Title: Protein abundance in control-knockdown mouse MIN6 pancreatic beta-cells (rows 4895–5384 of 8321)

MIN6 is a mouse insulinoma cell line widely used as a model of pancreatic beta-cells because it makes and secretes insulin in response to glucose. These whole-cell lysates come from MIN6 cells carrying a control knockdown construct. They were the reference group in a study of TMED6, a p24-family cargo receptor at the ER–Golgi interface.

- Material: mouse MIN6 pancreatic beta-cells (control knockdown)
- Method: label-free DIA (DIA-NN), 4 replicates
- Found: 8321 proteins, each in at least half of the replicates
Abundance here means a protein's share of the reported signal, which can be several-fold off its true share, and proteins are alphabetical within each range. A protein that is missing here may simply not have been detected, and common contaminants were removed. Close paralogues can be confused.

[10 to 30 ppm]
- 2900026A02Rik – RIKEN cDNA 2900026A02 gene
- 5031439G07Rik – RIKEN cDNA 5031439G07 gene
- Abraxas1 – BRCA1-A complex subunit Abraxas 1
- Adprh – ADP-ribosylhydrolase ARH1
- Agap1 – Arf-GAP with GTPase, ANK repeat and PH domain-containing protein 1
- Akt1s1 – Proline-rich AKT1 substrate 1
- Alg11 – GDP-Man:Man(3)GlcNAc(2)-PP-Dol alpha-1,2-mannosyltransferase
- Alg3 – Dol-P-Man:Man(5)GlcNAc(2)-PP-Dol alpha-1,3-mannosyltransferase
- Amfr – E3 ubiquitin-protein ligase AMFR
- Amph – Amphiphysin
- Ang – Angiogenin
- Ankrd33b – Ankyrin repeat domain-containing protein 33B
- Ankrd50 – Ankyrin repeat domain 50
- Ankrd52 – Serine/threonine-protein phosphatase 6 regulatory ankyrin repeat subunit C
- Anks4b – Ankyrin repeat and SAM domain-containing protein 4B
- Anxa2 – Annexin A2
- Apbb2 – Amyloid beta precursor protein binding family B member 2
- Arhgap26 – Rho GTPase-activating protein 26
- Arhgap32 – Rho GTPase-activating protein 32
- Arhgef10 – Rho guanine nucleotide exchange factor 10
- Arhgef2 – Rho guanine nucleotide exchange factor 2
- Arl6ip4 – ADP-ribosylation factor-like protein 6-interacting protein 4
- Atf7 – Cyclic AMP-dependent transcription factor ATF-7
- Atg3 – Ubiquitin-like-conjugating enzyme ATG3
- Atp9b – Probable phospholipid-transporting ATPase IIB
- Atrn – Attractin
- B4galt3 – Beta-1,4-galactosyltransferase 3
- B4gat1 – Beta-1,4-glucuronyltransferase 1
- Bag3 – BAG family molecular chaperone regulator 3
- Bag4 – BAG family molecular chaperone regulator 4
- Bbs1 – BBSome complex member BBS1
- Bcl2l1 – Bcl-2-like protein 1
- Bhlha15 – Class A basic helix-loop-helix protein 15
- Bicral – BRD4-interacting chromatin-remodeling complex-associated protein-like
- Bin1 – Myc box-dependent-interacting protein 1
- Birc2 – Baculoviral IAP repeat-containing protein 2
- Blm – RecQ-like DNA helicase BLM
- Bloc1s4 – Biogenesis of lysosome-related organelles complex 1 subunit 4
- Bltp2 – Bridge-like lipid transfer protein family member 2
- Bmpr1a – Bone morphogenetic protein receptor type-1A
- Bok – Bcl-2-related ovarian killer protein
- Bpgm – Bisphosphoglycerate mutase
- Brd9 – Bromodomain-containing protein 9
- Bsdc1 – BSD domain-containing protein 1
- Btf3l4 – Transcription factor BTF3 homolog 4
- Caskin2 – Caskin-2
- Ccdc51 – Mitochondrial potassium channel
- Ccdc91 – Coiled-coil domain-containing protein 91
- Ccdc92 – Coiled-coil domain-containing protein 92
- Ccnb2 – G2/mitotic-specific cyclin-B2
- Ccnt1 – Cyclin-T1
- Ccnt2 – Cyclin-T2
- Ccz1 – Vacuolar fusion protein CCZ1 homolog
- Cdc23 – Cell division cycle protein 23 homolog
- Cdkn2c – Cyclin-dependent kinase 4 inhibitor C
- Cdr2l – Cerebellar degeneration-related protein 2-like
- Cebpzos – Protein CEBPZOS
- Celf6 – CUGBP Elav-like family member 6
- Cenph – Centromere protein H
- Cenpl – Centromere protein L
- Cert1 – Ceramide transfer protein
- Chac2 – Putative glutathione-specific gamma-glutamylcyclotransferase 2
- Chpf2 – Hexosyltransferase
- Ciao1 – Probable cytosolic iron-sulfur protein assembly protein CIAO1
- Ciao2a – Cytosolic iron-sulfur assembly component 2A
- Clk2 – Dual specificity protein kinase CLK2
- Clk3 – Dual specificity protein kinase CLK3
- Clk4 – Dual specificity protein kinase CLK4
- Commd7 – COMM domain-containing protein 7
- Commd8 – COMM domain-containing protein 8
- Cops7b – COP9 signalosome complex subunit 7b
- Cpm – Carboxypeptidase M
- Cpped1 – Serine/threonine-protein phosphatase CPPED1
- Creb3l2 – Cyclic AMP-responsive element-binding protein 3-like protein 2
- Crtap – Cartilage-associated protein
- Crybg1 – Crystallin beta-gamma domain containing 1
- Cryzl1 – Quinone oxidoreductase-like protein 1
- Csad – Cysteine sulfinic acid decarboxylase
- Cttnbp2 – Cortactin-binding protein 2
- Cuedc2 – CUE domain containing 2
- Custos – Protein CUSTOS
- Cybc1 – Cytochrome b-245 chaperone 1
- Dctn5 – Dynactin subunit 5
- Dcun1d5 – DCN1-like protein 5
- Ddhd2 – Triacylglycerol hydrolase DDHD2
- Ddi2 – Protein DDI1 homolog 2
- Ddx54 – ATP-dependent RNA helicase DDX54
- Ddx55 – ATP-dependent RNA helicase DDX55
- Dera – Deoxyribose-phosphate aldolase
- Diaph3 – Protein diaphanous homolog 3
- Dip2c – Dip2c protein
- Dnaaf5 – Dynein axonemal assembly factor 5
- Dolpp1 – Dolichyldiphosphatase 1
- Dot1l – Histone-lysine N-methyltransferase, H3 lysine-79 specific
- Dtl – Denticleless protein homolog
- Dus2 – tRNA-dihydrouridine(20) synthase [NAD(P)+]-like
- Dus3l – tRNA-dihydrouridine(47) synthase
- Dzip3 – E3 ubiquitin-protein ligase DZIP3
- Ebna1bp2 – Probable rRNA-processing protein EBP2
- Edem2 – ER degradation-enhancing alpha-mannosidase-like protein 2
- Efr3b – Protein EFR3 homolog B
- Egln1 – Egl nine homolog 1
- Ehbp1 – EH domain-binding protein 1
- Eloa – Elongin-A
- Emc10 – ER membrane protein complex subunit 10
- Emg1 – Ribosomal RNA small subunit methyltransferase NEP1
- Emsy – BRCA2-interacting transcriptional repressor EMSY
- Enoph1 – Enolase-phosphatase E1
- Erc1 – ELKS/Rab6-interacting/CAST family member 1
- Ercc3 – General transcription and DNA repair factor IIH helicase/translocase subunit XPB
- Erg28 – Ergosterol biosynthetic protein 28 homolog
- Esf1 – ESF1 homolog
- Espl1 – Separin
- Esrp1 – Epithelial splicing regulatory protein 1
- Exosc2 – Exosome complex component RRP4
- Extl3 – Exostosin-like 3
- Fam13b – Protein FAM13B
- Fam20a – Pseudokinase FAM20A
- Fam3a – Protein FAM3A
- Fancg – Fanconi anemia group G protein homolog
- Fastkd1 – FAST kinase domain-containing protein 1, mitochondrial
- Fbxl15 – F-box/LRR-repeat protein 15
- Fbxo3 – F-box only protein 3
- Fdx2 – Ferredoxin-2, mitochondrial
- Fgd4 – FYVE, RhoGEF and PH domain-containing protein 4
- Fnbp1 – Formin-binding protein 1
- Foxred2 – FAD-dependent oxidoreductase domain-containing protein 2
- Fsd1 – Fibronectin type III and SPRY domain-containing protein 1
- Ftsj3 – pre-rRNA 2'-O-ribose RNA methyltransferase FTSJ3
- Fuca1 – Tissue alpha-L-fucosidase
- Gatad1 – GATA zinc finger domain-containing protein 1
- Gca – Grancalcin
- Gcnt1 – Beta-1,3-galactosyl-O-glycosyl-glycoprotein beta-1,6-N-acetylglucosaminyltransferase
- Gemin4 – Gem (Nuclear organelle) associated protein 4
- Gid8 – Glucose-induced degradation protein 8 homolog
- Gk – Glycerol kinase
- Glmn – Glomulin
- Glrx5 – Glutaredoxin-related protein 5, mitochondrial
- Gpd1l – Glycerol-3-phosphate dehydrogenase 1-like protein
- Gprasp2 – G-protein coupled receptor-associated sorting protein 2
- Gpsm2 – G-protein-signaling modulator 2
- Grip1 – Glutamate receptor-interacting protein 1
- Grk2 – Beta-adrenergic receptor kinase 1
- Grk5 – G protein-coupled receptor kinase 5
- Grpel2 – GrpE protein homolog 2, mitochondrial
- Gse1 – Genetic suppressor element 1
- Gsk3a – Glycogen synthase kinase-3 alpha
- Gskip – GSK3B-interacting protein
- Gstm4 – Glutathione S-transferase Mu 4
- Gstt1 – Glutathione S-transferase theta-1
- Gyg1 – Glycogenin-1
- Haghl – Hydroxyacylglutathione hydrolase-like protein
- Haus2 – HAUS augmin-like complex subunit 2
- Haus4 – HAUS augmin-like complex subunit 4
- Haus6 – HAUS augmin-like complex, subunit 6
- Hdac8 – Histone deacetylase 8
- Herpud1 – Homocysteine-responsive endoplasmic reticulum-resident ubiquitin-like domain member 1 protein
- Hirip3 – HIRA-interacting protein 3
- Hjurp – Holliday junction recognition protein
- Hlcs – Holocarboxylase synthetase (biotin- [propriony-Coenzyme A-carboxylase (ATP-hydrolysing)] ligase)
- Hmbox1 – Homeobox-containing protein 1
- Hmgcr – 3-hydroxy-3-methylglutaryl-coenzyme A reductase
- Hus1 – Checkpoint protein HUS1
- Ift122 – Intraflagellar transport protein 122 homolog
- Ift80 – Intraflagellar transport protein 80 homolog
- Igfbp7 – Insulin-like growth factor-binding protein 7
- Inpp5f – Phosphatidylinositide phosphatase SAC2
- Ints14 – Integrator complex subunit 14
- Ints7 – Integrator complex subunit 7
- Ints9 – Integrator complex subunit 9
- Iqcb1 – IQ calmodulin-binding motif-containing protein 1
- Iqgap3 – IQ motif containing GTPase activating protein 3
- Irf3 – Interferon regulatory factor 3
- Iscu – Iron-sulfur cluster assembly enzyme ISCU
- Isg20l2 – Interferon-stimulated 20 kDa exonuclease-like 2
- Isoc2b – Isochorismatase domain-containing protein 2B
- Itga6 – Integrin alpha-6
- Itm2b – Integral membrane protein 2B
- Itsn1 – Intersectin-1
- Jak2 – Tyrosine-protein kinase JAK2
- Kcnb1 – Potassium voltage-gated channel subfamily B member 1
- Kcnj11 – ATP-sensitive inward rectifier potassium channel 11
- Kdf1 – Keratinocyte differentiation factor 1
- Kiaa2013 – Uncharacterized protein KIAA2013
- Kif12 – Kinesin-like protein KIF12
- Kif15 – Kinesin-like protein KIF15
- Kif3b – Kinesin-like protein KIF3B
- Kifc5b – Kinesin-like protein
- Klhl11 – Kelch-like protein 11
- Klhl22 – Kelch-like protein 22
- Kmt2d – [histone H3]-lysine(4) N-methyltransferase
- Kpna4 – Importin subunit alpha-3
- Krr1 – KRR1 small subunit processome component homolog
- Lactb2 – Endoribonuclease LACTB2
- Larp4b – La-related protein 4B
- Lgi1 – Leucine-rich glioma-inactivated protein 1
- Lgmn – Legumain
- Limk1 – LIM domain kinase 1
- Lnpep – Leucyl-cystinyl aminopeptidase
- Lrif1 – Ligand-dependent nuclear receptor-interacting factor 1
- Lrrc49 – Leucine-rich repeat-containing protein 49
- Lsm14a – Protein LSM14 homolog A
- Ltv1 – Protein LTV1 homolog
- Lysmd2 – LysM and putative peptidoglycan-binding domain-containing protein 2
- Lztfl1 – Leucine zipper transcription factor-like protein 1
- Mak16 – Protein MAK16 homolog
- Mamld1 – Mastermind-like domain-containing protein 1
- Map2k1 – Dual specificity mitogen-activated protein kinase kinase 1
- Map4k4 – Mitogen-activated protein kinase kinase kinase kinase 4
- Map7d2 – MAP7 domain-containing protein 2
- Mapk8 – Stress-activated protein kinase JNK
- Mboat7 – Membrane-bound acylglycerophosphatidylinositol O-acyltransferase MBOAT7
- Mcmbp – Mini-chromosome maintenance complex-binding protein
- Mdm1 – Nuclear protein MDM1
- Mecp2 – Methyl-CpG-binding protein 2
- Med28 – Mediator of RNA polymerase II transcription subunit 28
- Meltf – Melanotransferrin
- Mga – MAX gene-associated protein
- Miga2 – Mitoguardin 2
- Mipep – Mitochondrial intermediate peptidase
- Mmgt1 – ER membrane protein complex subunit 5
- Mns1 – Meiosis-specific nuclear structural protein 1
- Mob2 – MOB kinase activator 2
- Mocs2 – Molybdopterin synthase catalytic subunit
- Mon1b – Vacuolar fusion protein MON1 homolog B
- Mrpl16 – Large ribosomal subunit protein uL16m
- Mrpl17 – Large ribosomal subunit protein bL17m
- Mrpl55 – Large ribosomal subunit protein mL55
- Mrps14 – Small ribosomal subunit protein uS14m
- Mrps18a – Large ribosomal subunit protein mL66
- Mrps25 – Small ribosomal subunit protein mS25
- Mrps6 – Small ribosomal subunit protein bS6m
- Msrb2 – Methionine-R-sulfoxide reductase B2, mitochondrial
- Mtco1 – Cytochrome c oxidase subunit 1
- Mthfr – Methylenetetrahydrofolate reductase (NADPH)
- Mtnd5 – NADH-ubiquinone oxidoreductase chain 5
- Mvd – Diphosphomevalonate decarboxylase
- Myo7a – Unconventional myosin-VIIa
- Ncbp2 – Nuclear cap-binding protein subunit 2
- Ncbp2as2 – Ncbp2 antisense 2 (head to head)
- Ncoa2 – Nuclear receptor coactivator 2
- Ndst1 – Bifunctional heparan sulfate N-deacetylase/N-sulfotransferase 1
- Neurod1 – Neurogenic differentiation factor 1
- Nfkb1 – Nuclear factor NF-kappa-B p105 subunit
- Nhlrc3 – NHL repeat-containing protein 3
- Nicn1 – Nicolin-1
- Noa1 – Nitric oxide-associated protein 1
- Noc3l – Nucleolar complex protein 3 homolog
- Nol7 – U3 small nucleolar RNA-associated protein NOL7
- Nova1 – RNA-binding protein Nova-1
- Npat – Protein NPAT
- Npepl1 – Probable aminopeptidase NPEPL1
- Npr1 – Atrial natriuretic peptide receptor 1
- Nr2c1 – Nuclear receptor subfamily 2 group C member 1
- Nr2c2 – Nuclear receptor subfamily 2 group C member 2
- Ntrk2 – BDNF/NT-3 growth factors receptor
- Nub1 – NEDD8 ultimate buster 1
- Nubp1 – Cytosolic Fe-S cluster assembly factor NUBP1
- Nudt16 – U8 snoRNA-decapping enzyme
- Nudt7 – Peroxisomal coenzyme A diphosphatase NUDT7
- Ogfod1 – Prolyl 3-hydroxylase OGFOD1
- Ogfr – Opioid growth factor receptor
- Osbpl2 – Oxysterol-binding protein-related protein 2
- Osbpl3 – Oxysterol-binding protein-related protein 3
- Oxr1 – Oxidation resistance protein 1
- Pak1 – non-specific serine/threonine protein kinase
- Pak4 – Serine/threonine-protein kinase PAK 4
- Parg – Poly(ADP-ribose) glycohydrolase
- Parp8 – Protein mono-ADP-ribosyltransferase PARP8
- Patj – InaD-like protein
- Pbx3 – Pre-B-cell leukemia transcription factor 3
- Pcbd1 – Pterin-4-alpha-carbinolamine dehydratase
- Pde10a – cAMP and cAMP-inhibited cGMP 3',5'-cyclic phosphodiesterase 10A
- Pde12 – 2',5'-phosphodiesterase 12
- Pde4dip – Phosphodiesterase 4D interacting protein (myomegalin)
- Pde5a – cGMP-specific 3',5'-cyclic phosphodiesterase
- Pdf – Peptide deformylase, mitochondrial
- Pdxp – Chronophin
- Pfn2 – Profilin-2
- Pgbd5 – PiggyBac transposable element-derived protein 5
- Phax – Phosphorylated adapter RNA export protein
- Phc1 – Polyhomeotic-like protein 1
- Phf14 – PHD finger protein 14
- Phf6 – PHD finger protein 6
- Pik3ca – Phosphatidylinositol 4,5-bisphosphate 3-kinase catalytic subunit alpha isoform
- Pitpnm3 – Membrane-associated phosphatidylinositol transfer protein 3
- Plcl2 – Inactive phospholipase C-like protein 2
- Plekha7 – Pleckstrin homology domain-containing family A member 7
- Plekhg6 – Pleckstrin homology domain-containing family G member 6
- Plin2 – Perilipin-2
- Plod1 – Procollagen-lysine,2-oxoglutarate 5-dioxygenase 1
- Pnp2 – Purine nucleoside phosphorylase
- Polb – DNA polymerase beta
- Poldip3 – Polymerase delta-interacting protein 3
- Polr1a – DNA-directed RNA polymerase I subunit RPA1
- Polr2h – DNA-directed RNA polymerases I, II, and III subunit RPABC3
- Pomgnt2 – Protein O-linked-mannose beta-1,4-N-acetylglucosaminyltransferase 2
- Ppp1r10 – Serine/threonine-protein phosphatase 1 regulatory subunit 10
- Prkcb – Protein kinase C beta type
- Prpf38b – Pre-mRNA-splicing factor 38B
- Prr12 – Proline-rich protein 12
- Prr14 – Proline-rich protein 14
- Prrc2b – Proline-rich coiled-coil 2B
- Prxl2b – Prostamide/prostaglandin F synthase
- Ptdss2 – Phosphatidylserine synthase 2
- Pten – Phosphatidylinositol 3,4,5-trisphosphate 3-phosphatase and dual-specificity protein phosphatase PTEN
- Ptov1 – Prostate tumor-overexpressed gene 1 protein homolog
- Ptpn4 – Tyrosine-protein phosphatase non-receptor type 4
- Ptpru – Receptor-type tyrosine-protein phosphatase U
- Pttg1ip – Pituitary tumor-transforming gene 1 protein-interacting protein
- Q9D7E4 – UPF0449 protein C19orf25 homolog
- Qki – KH domain-containing RNA-binding protein QKI
- Qpct – Glutaminyl-peptide cyclotransferase
- Qtrt2 – Queuine tRNA-ribosyltransferase accessory subunit 2
- Rab13 – Ras-related protein Rab-13
- Rab23 – RAB23, member RAS oncogene family
- Rabggtb – Geranylgeranyl transferase type-2 subunit beta
- Ralb – Ras-related protein Ral-B
- Ranbp10 – Ran-binding protein 10
- Rapgef1 – Rap guanine nucleotide exchange factor (GEF) 1
- Rasa2 – Ras GTPase-activating protein 2
- Rasal1 – RasGAP-activating-like protein 1
- Rasd2 – GTP-binding protein Rhes
- Rb1cc1 – RB1-inducible coiled-coil protein 1
- Rbm42 – RNA-binding protein 42
- Rbm45 – RNA-binding protein 45
- Rbm5 – RNA-binding protein 5
- Rbm6 – RNA binding motif protein 6
- Rdh13 – Retinol dehydrogenase 13
- Rela – Transcription factor p65
- Ret – Proto-oncogene tyrosine-protein kinase receptor Ret
- Rex1bd – Required for excision 1-B domain-containing protein
- Rnf123 – E3 ubiquitin-protein ligase RNF123
- Rpl19 – Large ribosomal subunit protein eL19
- Rpl37a – Large ribosomal subunit protein eL43
- Rps6kc1 – Ribosomal protein S6 kinase delta-1
- Rrp1b – Ribosomal RNA processing protein 1 homolog B
- Rrp7a – Ribosomal RNA-processing protein 7 homolog A
- Rsrc1 – Serine/Arginine-related protein 53
- S100a10 – Protein S100-A10
- Scamp5 – Secretory carrier-associated membrane protein 5
- Scml2 – Scm polycomb group protein like 2
- Scrn2 – Secernin-2
- Sct – Secretin
- Sec61a2 – Protein transport protein Sec61 subunit alpha isoform 2
- Septin6 – Septin-6
- Setdb1 – Histone-lysine N-methyltransferase SETDB1
- Sez6l – Seizure 6-like protein
- Sfn – 14-3-3 protein sigma
- Sgsm2 – Small G protein signaling modulator 2
- Sgtb – Small glutamine-rich tetratricopeptide repeat-containing protein beta
- Sh3bgrl – Adapter Sh3bgrl
- Sh3gl2 – Endophilin-A1
- Sh3glb1 – Endophilin-B1
- Shc1 – SHC-transforming protein 1
- Shpk – Sedoheptulokinase
- Slc12a5 – Solute carrier family 12 member 5
- Slc22a23 – Solute carrier family 22 member 23
- Slc25a17 – Peroxisomal membrane protein PMP34
- Slc25a35 – Solute carrier family 25 member 35
- Slc25a36 – Solute carrier family 25 member 36
- Slc25a53 – Solute carrier family 25, member 53
- Slc29a4 – Equilibrative nucleoside transporter 4
- Slc2a1 – Solute carrier family 2, facilitated glucose transporter member 1
- Slc30a5 – Proton-coupled zinc antiporter SLC30A5
- Slc35a1 – CMP-sialic acid transporter
- Slc35a2 – UDP-galactose translocator
- Slc35a3 – UDP-N-acetylglucosamine transporter
- Slc9a1 – Sodium/hydrogen exchanger 1
- Slc9a8 – Sodium/hydrogen exchanger 8
- Smim20 – Small integral membrane protein 20
- Smurf1 – E3 ubiquitin-protein ligase SMURF1
- Smurf2 – E3 ubiquitin-protein ligase SMURF2
- Smyd5 – Protein-lysine N-trimethyltransferase SMYD5
- Snapc1 – snRNA-activating protein complex subunit 1
- Snx19 – Sorting nexin-19
- Sos2 – Son of sevenless homolog 2
- Spag5 – Sperm-associated antigen 5
- Spart – Spartin
- Specc1 – Sperm antigen with calponin homology and coiled-coil domains 1
- Spindoc – Spindlin interactor and repressor of chromatin-binding protein
- Srek1 – Splicing regulatory glutamine/lysine-rich protein 1
- Sri – Sorcin
- Srpk2 – SRSF protein kinase 2
- Srrm1 – Serine/arginine repetitive matrix protein 1
- Ssbp1 – Single-stranded DNA-binding protein
- Ssh1 – Protein phosphatase Slingshot homolog 1
- Ssu72 – RNA polymerase II subunit A C-terminal domain phosphatase SSU72
- St18 – Suppression of tumorigenicity 18 protein
- St6galnac5 – Alpha-N-acetylgalactosaminide alpha-2,6-sialyltransferase 5
- St7l – Suppressor of tumorigenicity 7 protein-like
- Stat2 – Signal transducer and activator of transcription
- Strn3 – Striatin-3
- Stx3 – Syntaxin-3
- Stxbp3 – Syntaxin-binding protein 3
- Sugp2 – SURP and G-patch domain-containing protein 2
- Sun2 – SUN domain-containing protein 2
- Syt1 – Synaptotagmin-1
- Taf10 – Transcription initiation factor TFIID subunit 10
- Taf3 – Transcription initiation factor TFIID subunit 3
- Tafazzin – Tafazzin
- Tanc1 – Protein TANC1
- Taok1 – Serine/threonine-protein kinase TAO1
- Tbc1d13 – TBC1 domain family member 13
- Tbc1d2 – TBC1 domain family member 2A
- Tbc1d8 – TBC1 domain family member 8
- Tcp11l1 – T-complex protein 11-like protein 1
- Tdg – G/T mismatch-specific thymine DNA glycosylase
- Tent5c – Terminal nucleotidyltransferase 5C
- Terf1 – Telomeric repeat-binding factor 1
- Tesk1 – Dual specificity testis-specific protein kinase 1
- Tfb1m – Dimethyladenosine transferase 1, mitochondrial
- Tfe3 – Transcription factor E3
- Tgoln1 – Trans-Golgi network integral membrane protein 1
- Thap11 – THAP domain-containing protein 11
- Thumpd1 – THUMP domain-containing protein 1
- Timm23 – Mitochondrial import inner membrane translocase subunit Tim23
- Timm29 – Mitochondrial import inner membrane translocase subunit Tim29
- Tjp2 – Tight junction protein 2
- Tm2d2 – TM2 domain-containing protein 2
- Tmem177 – Transmembrane protein 177
- Tmem222 – Transmembrane protein 222
- Tmem30a – Cell cycle control protein 50A
- Tmod1 – Tropomodulin-1
- Tnks1bp1 – 182 kDa tankyrase-1-binding protein
- Tns2 – Tensin 2
- Tomm40l – Mitochondrial import receptor subunit TOM40B
- Tomm5 – Mitochondrial import receptor subunit TOM5 homolog
- Tomm6 – Mitochondrial import receptor subunit TOM6 homolog
- Trappc1 – Trafficking protein particle complex subunit 1
- Trappc6a – Trafficking protein particle complex subunit 6A
- Trmt1 – tRNA (guanine(26)-N(2))-dimethyltransferase
- Trmt10c – tRNA methyltransferase 10 homolog C
- Trmt5 – tRNA (guanine(37)-N(1))-methyltransferase
- Trmt61a – tRNA (adenine(58)-N(1))-methyltransferase catalytic subunit TRMT61A
- Trp53rka – non-specific serine/threonine protein kinase
- Tsen2 – tRNA-splicing endonuclease subunit Sen2
- Tsfm – Elongation factor Ts, mitochondrial
- Tssc4 – U5 small nuclear ribonucleoprotein TSSC4
- Tstd3 – Thiosulfate sulfurtransferase/rhodanese-like domain-containing protein 3
- Ttc17 – Tetratricopeptide repeat protein 17
- Ttc3 – E3 ubiquitin-protein ligase TTC3
- Ttf2 – Transcription termination factor 2
- Ttyh2 – Protein tweety homolog 2
- Ubac1 – Ubiquitin-associated domain-containing protein 1
- Ube2e2 – Ubiquitin-conjugating enzyme E2 E2
- Ube2j2 – Ubiquitin-conjugating enzyme E2 J2
- Ube2q1 – Ubiquitin-conjugating enzyme E2 Q1
- Ubp1 – Upstream-binding protein 1
- Uevld – Ubiquitin-conjugating enzyme E2 variant 3
- Ufsp1 – Ufm1-specific protease 1
- Upp1 – Uridine phosphorylase 1
- Uqcc1 – Ubiquinol-cytochrome c reductase complex assembly factor 1
- Uqcc2 – Ubiquinol-cytochrome c reductase complex assembly factor 2
- Urod – Uroporphyrinogen decarboxylase
- Uros – Uroporphyrinogen-III synthase
- Usb1 – U6 snRNA phosphodiesterase 1
- Usp54 – Ubiquitin carboxyl-terminal hydrolase 54
- Utp4 – U3 small nucleolar RNA-associated protein 4 homolog
- Vamp3 – Vesicle-associated membrane protein 3
- Vps16 – Vacuolar protein sorting-associated protein 16 homolog
- Vps26c – Vacuolar protein sorting-associated protein 26C
- Vps33b – Vacuolar protein sorting-associated protein 33B
- Vps36 – Vacuolar protein-sorting-associated protein 36
- Wasf2 – Actin-binding protein WASF2
- Washc1 – WASH complex subunit 1
- Wdr20 – WD repeat domain 20
- Wdr45 – WD repeat domain phosphoinositide-interacting protein 4
- Wdr46 – WD repeat-containing protein 46
- Wdr48 – WD repeat-containing protein 48
- Wdr81 – WD repeat-containing protein 81
- Wnk3 – Serine/threonine-protein kinase WNK3
- Xkr7 – XK-related protein 7
- Xpot – Exportin-T
- Zbed4 – Zinc finger BED domain-containing protein 4
- Zbtb8os – Protein archease
- Zc3h7a – Zinc finger CCCH type containing 7 A
- Zc3hc1 – Zinc finger C3HC-type protein 1
- Zdhhc12 – Palmitoyltransferase ZDHHC12
- Zdhhc3 – Palmitoyltransferase ZDHHC3
- Zfp384 – Zinc finger protein 384
- Zfyve21 – Zinc finger, FYVE domain containing 21
- Zhx2 – Zinc fingers and homeoboxes protein 2
- Zmym2 – Zinc finger MYM-type protein 2
- Znf280d – Zinc finger protein 280D
- Znf622 – Cytoplasmic 60S subunit biogenesis factor ZNF622
- Znf687 – Zinc finger protein 687
- Zranb2 – Zinc finger Ran-binding domain-containing protein 2
- Zswim3 – Zinc finger SWIM domain-containing protein 3
- Zzz3 – ZZ-type zinc finger-containing protein 3